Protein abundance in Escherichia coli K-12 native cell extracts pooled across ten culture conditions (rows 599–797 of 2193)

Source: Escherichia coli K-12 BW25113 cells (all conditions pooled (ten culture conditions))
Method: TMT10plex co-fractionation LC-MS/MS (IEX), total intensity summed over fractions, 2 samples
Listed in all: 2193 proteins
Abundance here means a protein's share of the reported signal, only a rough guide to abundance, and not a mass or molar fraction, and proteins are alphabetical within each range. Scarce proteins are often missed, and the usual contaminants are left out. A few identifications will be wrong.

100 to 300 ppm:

| gene | accession |
| --- | --- |
| aceE | P0AFG8 |
| aceF | P06959 |
| acpP | P0A6A8 |
| add | P22333 |
| ahr | P27250 |
| aldB | P37685 |
| alr | P0A6B4 |
| alsB | P39265 |
| argF | P06960 |
| argG | P0A6E4 |
| argP | P0A8S1 |
| aroB | P07639 |
| aroC | P12008 |
| asnA | P00963 |
| astC | P77581 |
| atpG | P0ABA6 |
| baeR | P69228 |
| bamC | P0A903 |
| bioD1 | P13000 |
| btuE | P06610 |
| cbpA | P36659 |
| clpX | P0A6H1 |
| coaBC | P0ABQ0 |
| cpoB | P45955 |
| cpxP | P0AE85 |
| crl | P24251 |
| csdE | P0AGF2 |
| dcd | P28248 |
| ddlB | P07862 |
| def | P0A6K3 |
| dgoD | Q6BF17 |
| dhaL | P76014 |
| dolP | P64596 |
| dusA | P32695 |
| dxs | P77488 |
| epd | P0A9B6 |
| erpA | P0ACC3 |
| fadA | P21151 |
| fadH | P42593 |
| ffh | P0AGD7 |
| fimA | P04128 |
| folC | P08192 |
| folP | P0AC13 |
| fpr | P28861 |
| frdA | P00363 |
| frmA | P25437 |
| frsA | P04335 |
| ftsN | P29131 |
| ftsP | P26648 |
| fucO | P0A9S1 |
| fumB | P14407 |
| galT | P09148 |
| gcvR | P0A9I3 |
| ggt | P18956 |
| glgA | P0A6U8 |
| glgB | P07762 |
| glnA | P0A9C5 |
| glpX | P0A9C9 |
| gpmB | P0A7A2 |
| gpr | Q46851 |
| gutQ | P17115 |
| hemB | P0ACB2 |
| hemC | P06983 |
| hemE | P29680 |
| hisA | P10371 |
| hisH | P60595 |
| hisI | P06989 |
| hpt | P0A9M2 |
| hslV | P0A7B8 |
| hupB | P0ACF4 |
| hxpA | P77625 |
| hyaB | P0ACD8 |
| ihfB | P0A6Y1 |
| ilvB | P08142 |
| iscA | P0AAC8 |
| kbp | P0ADE6 |
| kdgR | P76268 |
| kdsB | P04951 |
| kdsD | P45395 |
| loiP | P25894 |
| lptA | P0ADV1 |
| lsrB | P76142 |
| ltaE | P75823 |
| lysC | P08660 |
| lysU | P0A8N5 |
| mak | P23917 |
| manX | P69797 |
| mdaB | P0AEY5 |
| metC | P06721 |
| metQ | P28635 |
| mgsA | P0A731 |
| minE | P0A734 |
| moeA | P12281 |
| mreB | P0A9X4 |
| msrP | P76342 |
| murB | P08373 |
| murD | P14900 |
| murE | P22188 |
| murQ | P76535 |
| nlpD | P0ADA3 |
| nusB | P0A780 |
| oppF | P77737 |
| parE | P20083 |
| pepE | P0A7C6 |
| phoP | P23836 |
| pmbA | P0AFK0 |
| pnp | P05055 |
| polA | P00582 |
| ppnP | P0C037 |
| ppsA | P23538 |
| prpB | P77541 |
| psiF | P0AFM4 |
| pth | P0A7D1 |
| ptsI | P08839 |
| ptsN | P69829 |
| purE | P0AG18 |
| purN | P08179 |
| qorB | P39315 |
| rbsD | P04982 |
| rclA | P77212 |
| rdgB | P52061 |
| recA | P0A7G6 |
| rfbB | P37759 |
| rfbC | P37745 |
| rlmB | P63177 |
| rluB | P37765 |
| rnc | P0A7Y0 |
| rpe | P0AG07 |
| rseB | P0AFX9 |
| rsxC | P77611 |
| sad | P76149 |
| sdaB | P30744 |
| sdhE | P64559 |
| slyB | P0A905 |
| speB | P60651 |
| ssb | P0AGE0 |
| tesB | P0AGG2 |
| tolC | P02930 |
| treC | P28904 |
| trmA | P23003 |
| trmD | P0A873 |
| trmJ | P0AE01 |
| trpE | P00895 |
| trxC | P0AGG4 |
| tyrA | P07023 |
| ubiG | P17993 |
| ubiK | Q46868 |
| ushA | P07024 |
| uxaC | P0A8G3 |
| uxuB | P39160 |
| yahJ | P77554 |
| yaiA | P0AAN5 |
| ybaK | P0AAR3 |
| ybeD | P0A8J4 |
| ybgI | P0AFP6 |
| ybgS | P0AAV6 |
| ybiB | P30177 |
| ybiT | P0A9U3 |
| ybiV | P75792 |
| ycaC | P21367 |
| ycdX | P75914 |
| yceI | P0A8X2 |
| yciE | P21363 |
| yciO | P0AFR4 |
| ydcH | P0ACW6 |
| yddE | P37757 |
| ydhF | P76187 |
| ydhR | P0ACX3 |
| yeaO | P76243 |
| yebC | P0A8A0 |
| yebY | P64506 |
| yecD | P0ADI7 |
| yedF | P0AA31 |
| yeeZ | P0AD12 |
| yejA | P33913 |
| yfcD | P65556 |
| yfcZ | P0AD33 |
| yfiH | P33644 |
| ygaM | P0ADQ7 |
| yggS | P67080 |
| ygiS | Q46863 |
| ygiW | P0ADU5 |
| yhbO | P45470 |
| yhbW | P0ADV5 |
| yhbY | P0AGK4 |
| yhdP | P46474 |
| yhfA | P0ADX1 |
| yibF | P0ACA1 |
| yibL | P0ADK8 |
| yidR | P31455 |
| yigL | P27848 |
| yihD | P0ADP9 |
| yjjI | P37342 |
| yqfB | P67603 |
| yqgE | P0A8W5 |
| yqjC | P42616 |
| yqjD | P64581 |
| yrdA | P0A9W9 |
| ysgA | P56262 |